# Caenorhabditis elegans lev-11, Tropomyosin isoforms a/b/d/f

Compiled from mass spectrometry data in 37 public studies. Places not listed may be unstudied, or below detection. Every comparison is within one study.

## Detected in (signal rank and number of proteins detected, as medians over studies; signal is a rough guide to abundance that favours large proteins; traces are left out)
• whole organism; rank 12 of 3800 (7 studies, 1 to 1900)
• whole animal; rank 30 of 4300 (5 studies, 1 to 290)
• young adult; rank 26 of 3000 (4 studies, 4 to 190)
• L4 larva; rank 42 of 3800 (2 studies, 12 to 71)
• whole body (Caenorhabditis elegans with Salmonella enterica); rank 21 of 320 (1 study)
• whole body; rank 91 of 4700 (11 studies, middle half 54 to 140)
• whole worm; rank 63 of 1400 (1 study)
• adult worm; rank 92 of 2100 (1 study)
• dauer larva; rank 220 of 3100 (1 study)
• larva; rank 340 of 3300 (1 study)
• germline; rank 170 of 720 (1 study)
• gonad; rank 610 of 2500 (1 study)
• embryo; rank 920 of 1900 (1 study)
• intestine; rank 1400 of 2100 (1 study)

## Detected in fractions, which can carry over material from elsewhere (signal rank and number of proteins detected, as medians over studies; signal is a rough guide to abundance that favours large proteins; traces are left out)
• larva, soluble fraction; rank 21 of 790 (1 study)
• whole animal, polysomes; rank 52 of 2900 (1 study)
• L4 larva, mitochondria; rank 120 of 5900 (1 study)
• whole-animal lysate, soluble fraction; rank 170 of 4000 (1 study)
• whole animal, insoluble fraction; rank 600 of 3900 (1 study)

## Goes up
• UV-B (60 mJ/cm2, 6 h) vs mock treatment — whole L1 larvae of Caenorhabditis elegans (wild type N2) — 1.6× (n=5)
• day 6 vs day 0, wild type — insoluble protein aggregates from Caenorhabditis elegans — 2.2× (n=3)

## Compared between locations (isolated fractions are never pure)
• gonad vs intestine, single-worm tissue — Caenorhabditis elegans — 6.1× higher (n=6)
• gonad vs intestine, tissue pooled from five worms — Caenorhabditis elegans — 2.9× higher (n=4)
• gonad vs intestine — Caenorhabditis elegans — 3.4× higher (n=3)